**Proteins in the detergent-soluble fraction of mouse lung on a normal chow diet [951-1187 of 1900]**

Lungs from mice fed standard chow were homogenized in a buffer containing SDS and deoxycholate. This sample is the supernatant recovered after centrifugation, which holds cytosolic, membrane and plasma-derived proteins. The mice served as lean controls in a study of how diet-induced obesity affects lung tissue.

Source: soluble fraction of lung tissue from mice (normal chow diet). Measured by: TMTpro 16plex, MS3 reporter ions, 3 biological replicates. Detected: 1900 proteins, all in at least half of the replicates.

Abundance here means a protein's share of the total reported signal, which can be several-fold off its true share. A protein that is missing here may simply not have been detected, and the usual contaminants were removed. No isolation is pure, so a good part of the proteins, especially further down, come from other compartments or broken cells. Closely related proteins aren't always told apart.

951. Glucosidase 2 subunit beta (Prkcsh)  82 ppm
952. Fetuin-B (Fetub)  81 ppm
953. Lipoamide acyltransferase component of branched-chain alpha-keto acid dehydrogenase complex, mitochondrial (Dbt)  81 ppm
954. Glutathione peroxidase 3 (Gpx3)  81 ppm
955. Switch-associated protein 70 (Swap70)  81 ppm
956. Calponin-3 (Cnn3)  81 ppm
957. Catechol O-methyltransferase (Comt)  81 ppm
958. Delta(3,5)-Delta(2,4)-dienoyl-CoA isomerase, mitochondrial (Ech1)  81 ppm
959. Ras-related protein Ral-B (Ralb)  81 ppm
960. CYFIP-related Rac1 interactor B (Cyrib)  80 ppm
961. Ras-related protein Rab-1B (Rab1b)  80 ppm
962. Retinoic acid-induced protein 3 (Gprc5a)  80 ppm
963. Ubiquitin thioesterase OTUB1 (Otub1)  80 ppm
964. Ras-related protein Rap-2a (Rap2a)  79 ppm
965. NAD(P)H-hydrate epimerase (Naxe)  79 ppm
966. Serine/threonine-protein phosphatase 2A catalytic subunit alpha isoform (Ppp2ca)  79 ppm
967. Eukaryotic translation initiation factor 3 subunit I (Eif3i)  79 ppm
968. V-type proton ATPase subunit E 1 (Atp6v1e1/Atp6v1e2)  78 ppm
969. Phosphatidylinositol-binding clathrin assembly protein (Picalm)  78 ppm
970. Complement component 1 Q subcomponent-binding protein, mitochondrial (C1qbp)  78 ppm
971. Calcitonin gene-related peptide type 1 receptor (Calcrl)  78 ppm
972. Eukaryotic translation initiation factor 1A, X-chromosomal (Eif1ax)  78 ppm
973. Leucine-rich repeat-containing protein 57 (Lrrc57)  78 ppm
974. Fatty acid-binding protein 5 (Fabp5)  78 ppm
975. Eukaryotic translation initiation factor 3 subunit J-A (Eif3j1/Eif3j2)  77 ppm
976. Vacuolar protein-sorting-associated protein 25 (Vps25)  77 ppm
977. Transformer-2 protein homolog beta (Tra2b)  77 ppm
978. Rho-related GTP-binding protein RhoG (Rhog)  77 ppm
979. Transmembrane emp24 domain-containing protein 4 (Tmed4)  77 ppm
980. Septin-5 (Septin5)  77 ppm
981. Inter-alpha-trypsin inhibitor heavy chain H1 (Itih1)  77 ppm
982. Prostaglandin F2 receptor negative regulator (Ptgfrn)  77 ppm
983. Neuropilin-1 (Nrp1)  76 ppm
984. Thioredoxin-like protein 1 (Txnl1)  76 ppm
985. Tropomodulin-2 (Tmod2)  76 ppm
986. LIM domain and actin-binding protein 1 (Lima1)  76 ppm
987. Inorganic pyrophosphatase (Ppa1)  76 ppm
988. Large ribosomal subunit protein uL13 (Rpl13a)  75 ppm
989. Splicing factor 3B subunit 1 (Sf3b1)  75 ppm
990. Heterogeneous nuclear ribonucleoprotein H3 (Hnrnph3)  75 ppm
991. Cell adhesion molecule 1 (Cadm1)  75 ppm
992. PC4 and SFRS1-interacting protein (Psip1)  75 ppm
993. Clathrin light chain A (Clta)  75 ppm
994. Nucleobindin-2 (Nucb2)  75 ppm
995. Acyl-coenzyme A thioesterase 13 (Acot13)  75 ppm
996. OX-2 membrane glycoprotein (Cd200)  75 ppm
997. Acyl-coenzyme A thioesterase 9, mitochondrial (Acot9/Acot10)  75 ppm
998. Gamma-adducin (Add3)  75 ppm
999. AP-2 complex subunit mu (Ap2m1)  75 ppm
1000. Signal peptidase complex catalytic subunit SEC11A (Sec11a)  75 ppm
1001. UV excision repair protein RAD23 homolog B (Rad23b)  75 ppm
1002. Obg-like ATPase 1 (Ola1)  75 ppm
1003. Coronin-7 (Coro7)  74 ppm
1004. Cystatin-C (Cst3)  74 ppm
1005. Large ribosomal subunit protein eL18 (Rpl18)  74 ppm
1006. Coronin-1B (Coro1b)  74 ppm
1007. Eukaryotic translation initiation factor 5 (Eif5)  74 ppm
1008. Inorganic pyrophosphatase 2, mitochondrial (Ppa2)  73 ppm
1009. CYFIP-related Rac1 interactor A (Cyria)  73 ppm
1010. Phosphopentomutase (Pgm2)  73 ppm
1011. Collagen alpha-1(XII) chain (Col12a1)  73 ppm
1012. Beta-parvin (Parvb)  73 ppm
1013. Vitronectin (Vtn)  72 ppm
1014. U1 small nuclear ribonucleoprotein A (Snrpa)  72 ppm
1015. Transmembrane emp24 domain-containing protein 9 (Tmed9)  72 ppm
1016. IST1 homolog (Ist1)  72 ppm
1017. 3'(2'),5'-bisphosphate nucleotidase 1 (Bpnt1)  72 ppm
1018. Dipeptidyl peptidase 3 (Dpp3)  72 ppm
1019. 4-trimethylaminobutyraldehyde dehydrogenase (Aldh9a1)  71 ppm
1020. Large ribosomal subunit protein uL30 (Rpl7)  71 ppm
1021. Guanylate cyclase soluble subunit alpha-1 (Gucy1a1)  71 ppm
1022. Lysosome-associated membrane glycoprotein 3 (Lamp3)  71 ppm
1023. Vesicle transport through interaction with t-SNAREs homolog 1B (Vti1b)  71 ppm
1024. ATP synthase F(0) complex subunit g, mitochondrial (Atp5mg)  70 ppm
1025. Heterogeneous nuclear ribonucleoprotein Q (Hnrnpr)  70 ppm
1026. Signal transducer and activator of transcription 1 (Stat1)  70 ppm
1027. Tyrosine-protein phosphatase non-receptor type 11 (Ptpn11)  70 ppm
1028. Microtubule-associated protein RP/EB family member 2 (Mapre2)  70 ppm
1029. Syntaxin-12 (Stx12)  70 ppm
1030. Heat shock factor-binding protein 1 (Hsbp1)  70 ppm
1031. Platelet-activating factor acetylhydrolase IB subunit beta (Pafah1b1)  70 ppm
1032. Complement C4-B (C4b)  69 ppm
1033. Protein disulfide-isomerase TMX3 (Tmx3)  69 ppm
1034. Eukaryotic translation initiation factor 2 subunit 3, Y-linked (Eif2s3y/Eif2s3x)  69 ppm
1035. 3-hydroxyisobutyryl-CoA hydrolase, mitochondrial (Hibch)  69 ppm
1036. Eukaryotic translation initiation factor 3 subunit B (Eif3b)  69 ppm
1037. KH domain-containing, RNA-binding, signal transduction-associated protein 1 (Khdrbs1)  69 ppm
1038. Prostaglandin reductase 2 (Ptgr2)  69 ppm
1039. Phosphatidylinositol transfer protein beta isoform (Pitpnb)  68 ppm
1040. Ras-related protein Rab-18 (Rab18)  68 ppm
1041. Sorbin and SH3 domain-containing protein 1 (Sorbs1)  68 ppm
1042. Alanine--tRNA ligase, cytoplasmic (Aars1)  68 ppm
1043. Small ribosomal subunit protein eS7 (Rps7)  68 ppm
1044. Leucine-rich repeat serine/threonine-protein kinase 2 (Lrrk2)  68 ppm
1045. DNA damage-binding protein 1 (Ddb1)  68 ppm
1046. Glutaredoxin-3 (Glrx3)  68 ppm
1047. Prostaglandin reductase 1 (Ptgr1)  67 ppm
1048. CD2-associated protein (Cd2ap)  67 ppm
1049. Alcohol dehydrogenase class-3 (Adh5)  67 ppm
1050. KN motif and ankyrin repeat domain-containing protein 2 (Kank2)  67 ppm
1051. DAZ-associated protein 1 (Dazap1)  67 ppm
1052. Tubulin-specific chaperone A (Tbca)  67 ppm
1053. RNA-binding protein 8A (Rbm8a)  67 ppm
1054. SH3 domain-binding glutamic acid-rich-like protein 3 (Sh3bgrl3)  66 ppm
1055. Eukaryotic translation initiation factor 4 gamma 1 (Eif4g1)  66 ppm
1056. Heat shock-related 70 kDa protein 2 (Hspa2)  66 ppm
1057. Copine-3 (Cpne3)  66 ppm
1058. Protocadherin 1 (Pcdh1)  66 ppm
1059. Serine--tRNA ligase, cytoplasmic (Sars1)  66 ppm
1060. cAMP-dependent protein kinase catalytic subunit beta (Prkacb)  66 ppm
1061. Glycerol-3-phosphate dehydrogenase 1-like protein (Gpd1l)  66 ppm
1062. Putative protein-lysine deacylase ABHD14B (Abhd14b)  66 ppm
1063. Glutamate--cysteine ligase regulatory subunit (Gclm)  65 ppm
1064. Heterogeneous nuclear ribonucleoprotein U-like protein 1 (Hnrnpul1)  65 ppm
1065. Dynactin subunit 3 (Dctn3)  65 ppm
1066. Splicing factor 3B subunit 2 (Sf3b2)  65 ppm
1067. RNA-splicing ligase RtcB homolog (Rtcb)  65 ppm
1068. Plasma kallikrein (Klkb1)  64 ppm
1069. Serine hydrolase RBBP9 (Rbbp9)  64 ppm
1070. ATPase inhibitor, mitochondrial (Atp5if1)  64 ppm
1071. Sarcalumenin (Srl)  64 ppm
1072. Focal adhesion kinase 1 (Ptk2)  64 ppm
1073. ADP-ribosylation factor-like protein 3 (Arl3)  64 ppm
1074. Endoplasmic reticulum aminopeptidase 1 (Erap1)  64 ppm
1075. Tubulin polymerization-promoting protein (Tppp)  64 ppm
1076. Ras GTPase-activating protein-binding protein 1 (G3bp1)  64 ppm
1077. Cytoplasmic dynein 1 light intermediate chain 1 (Dync1li1)  64 ppm
1078. Serum paraoxonase/lactonase 3 (Pon3)  64 ppm
1079. Small ribosomal subunit protein uS19 (Rps15)  64 ppm
1080. Sorbitol dehydrogenase (Sord)  64 ppm
1081. Protein RCC2 (Rcc2)  63 ppm
1082. Small ubiquitin-related modifier 2 (Sumo2)  63 ppm
1083. Cytosolic acyl coenzyme A thioester hydrolase (Acot7)  63 ppm
1084. Flotillin-1 (Flot1)  63 ppm
1085. Regulator of nonsense transcripts 1 (Upf1)  63 ppm
1086. Basigin (Bsg)  62 ppm
1087. Short-chain specific acyl-CoA dehydrogenase, mitochondrial (Acads)  62 ppm
1088. ATP-binding cassette sub-family D member 3 (Abcd3)  62 ppm
1089. COP9 signalosome complex subunit 4 (Cops4)  62 ppm
1090. Probable ATP-dependent RNA helicase DDX17 (Ddx17)  62 ppm
1091. RuvB-like 1 (Ruvbl1)  62 ppm
1092. Large ribosomal subunit protein eL38 (Rpl38)  62 ppm
1093. Alpha-adducin (Add1)  61 ppm
1094. Ig heavy chain V region J558 (Ighv1-42)  61 ppm
1095. Interleukin enhancer-binding factor 3 (Ilf3)  61 ppm
1096. SUMO-activating enzyme subunit 1 (Sae1)  61 ppm
1097. Eukaryotic translation initiation factor 3 subunit E (Eif3e)  61 ppm
1098. Thioredoxin domain-containing protein 12 (Txndc12)  61 ppm
1099. Heat shock 70 kDa protein 4L (Hspa4l)  61 ppm
1100. ATP-dependent RNA helicase DDX3X (Ddx3x/Ddx3y/D1Pas1)  61 ppm
1101. Methylmalonyl-CoA mutase, mitochondrial (Mmut)  61 ppm
1102. Structural maintenance of chromosomes protein 2 (Smc2)  61 ppm
1103. Cytoplasmic aconitate hydratase (Aco1)  61 ppm
1104. Large ribosomal subunit protein eL42 (Rpl36a)  60 ppm
1105. Serine/threonine-protein phosphatase 2A activator (Ptpa)  60 ppm
1106. Ubiquitin carboxyl-terminal hydrolase isozyme L3 (Uchl3/Uchl4)  60 ppm
1107. Laminin subunit beta-3 (Lamb3)  60 ppm
1108. 26S proteasome non-ATPase regulatory subunit 7 (Psmd7)  60 ppm
1109. Leucine-rich repeat flightless-interacting protein 1 (Lrrfip1)  60 ppm
1110. EMILIN-1 (Emilin1)  59 ppm
1111. Valine--tRNA ligase (Vars1)  59 ppm
1112. Cysteine and glycine-rich protein 3 (Csrp3)  59 ppm
1113. Corticosteroid-binding globulin (Serpina6)  59 ppm
1114. Serine-threonine kinase receptor-associated protein (Strap)  59 ppm
1115. Ketosamine-3-kinase (Fn3krp)  58 ppm
1116. Inositol monophosphatase 1 (Impa1)  58 ppm
1117. Peroxisomal multifunctional enzyme type 2 (Hsd17b4)  57 ppm
1118. ATP synthase F(0) complex subunit e, mitochondrial (Atp5me)  57 ppm
1119. Mitochondrial 2-oxoglutarate/malate carrier protein (Slc25a11)  57 ppm
1120. Choline transporter-like protein 2 (Slc44a2)  57 ppm
1121. Galactokinase (Galk1)  57 ppm
1122. Ubiquitin-fold modifier 1 (Ufm1)  57 ppm
1123. Histidine-rich glycoprotein (Hrg)  57 ppm
1124. Aspartate--tRNA ligase, cytoplasmic (Dars1)  57 ppm
1125. Heme oxygenase 2 (Hmox2)  57 ppm
1126. Epsin-2 (Epn2)  57 ppm
1127. Ubiquitin-associated protein 2-like (Ubap2l)  57 ppm
1128. GDH/6PGL endoplasmic bifunctional protein (H6pd)  56 ppm
1129. Large ribosomal subunit protein eL15 (Rpl15)  56 ppm
1130. Carnitine O-acetyltransferase (Crat)  56 ppm
1131. Ras GTPase-activating protein-binding protein 2 (G3bp2)  56 ppm
1132. Apolipoprotein B-100 (Apob)  56 ppm
1133. Junctional adhesion molecule A (F11r)  56 ppm
1134. Mitochondrial import receptor subunit TOM70 (Tomm70)  56 ppm
1135. Cathepsin B (Ctsb)  56 ppm
1136. Voltage-dependent calcium channel subunit alpha-2/delta-1 (Cacna2d1)  56 ppm
1137. Pyridoxal kinase (Pdxk)  56 ppm
1138. Flavin-containing monooxygenase 3 (Fmo3)  56 ppm
1139. Vesicle-associated membrane protein-associated protein B (Vapb)  56 ppm
1140. RNA-binding protein EWS (Ewsr1)  55 ppm
1141. FERM, ARHGEF and pleckstrin domain-containing protein 1 (Farp1)  55 ppm
1142. Tyrosine--tRNA ligase, cytoplasmic (Yars1)  55 ppm
1143. Acyl-protein thioesterase 2 (Lypla2)  55 ppm
1144. Serine/arginine-rich splicing factor 3 (Srsf3)  55 ppm
1145. Collagen alpha-1(XVIII) chain (Col18a1)  55 ppm
1146. Unconventional myosin-VI (Myo6)  55 ppm
1147. V-type proton ATPase subunit d 1 (Atp6v0d1)  55 ppm
1148. Mesencephalic astrocyte-derived neurotrophic factor (Manf)  55 ppm
1149. Apoptotic chromatin condensation inducer in the nucleus (Acin1)  55 ppm
1150. Endonuclease domain-containing 1 protein (Endod1)  54 ppm
1151. COP9 signalosome complex subunit 8 (Cops8)  54 ppm
1152. Myomesin 2 (Myom2)  54 ppm
1153. Echinoderm microtubule-associated protein-like 2 (Eml2)  54 ppm
1154. Uveal autoantigen with coiled-coil domains and ankyrin repeats (Uaca)  54 ppm
1155. Programmed cell death protein 5 (Pdcd5)  54 ppm
1156. Protein transport protein Sec23A (Sec23a)  54 ppm
1157. Vacuolar protein sorting-associated protein 26A (Vps26a)  54 ppm
1158. Isopentenyl-diphosphate Delta-isomerase 1 (Idi1)  54 ppm
1159. Regulator of microtubule dynamics protein 2 (Rmdn2)  54 ppm
1160. Aldose reductase-related protein 2 (Akr1b8/Akr1b7)  54 ppm
1161. Ubiquilin-1 (Ubqln1)  53 ppm
1162. c-Myc-binding protein (Mycbp)  53 ppm
1163. Acidic leucine-rich nuclear phosphoprotein 32 family member E (Anp32e)  53 ppm
1164. Surfactant protein C (Sftpc)  53 ppm
1165. Serum amyloid A-4 protein (Saa4)  53 ppm
1166. Translocon-associated protein subunit alpha (Ssr1)  53 ppm
1167. Aspartyl aminopeptidase (Dnpep)  53 ppm
1168. Eukaryotic translation initiation factor 3 subunit M (Eif3m)  53 ppm
1169. Prefoldin subunit 2 (Pfdn2)  52 ppm
1170. Guanine nucleotide-binding protein G(s) subunit alpha isoforms XLas (Gnas)  52 ppm
1171. Protein PALS1 (Pals1)  52 ppm
1172. N-acetylneuraminate-9-phosphate synthase (Nans)  52 ppm
1173. NADH dehydrogenase [ubiquinone] 1 beta subcomplex subunit 10 (Ndufb10)  52 ppm
1174. Y-box-binding protein 1 (Ybx1)  52 ppm
1175. Kinectin (Ktn1)  52 ppm
1176. Mitogen-activated protein kinase 14 (Mapk14)  52 ppm
1177. Large ribosomal subunit protein eL34 (Rpl34)  52 ppm
1178. Complement component C7 (C7)  52 ppm
1179. Rho-associated protein kinase 1 (Rock1)  52 ppm
1180. ADP-ribosylation factor 6 (Arf6)  52 ppm
1181. Small ribosomal subunit protein uS9 (Rps16)  51 ppm
1182. Cathepsin S (Ctss)  51 ppm
1183. Prefoldin subunit 6 (Pfdn6)  51 ppm
1184. Protein SGT1 homolog (Sugt1)  51 ppm
1185. Coagulation factor XII (F12)  51 ppm
1186. NPC intracellular cholesterol transporter 2 (Npc2)  51 ppm
1187. UTP--glucose-1-phosphate uridylyltransferase (Ugp2)  51 ppm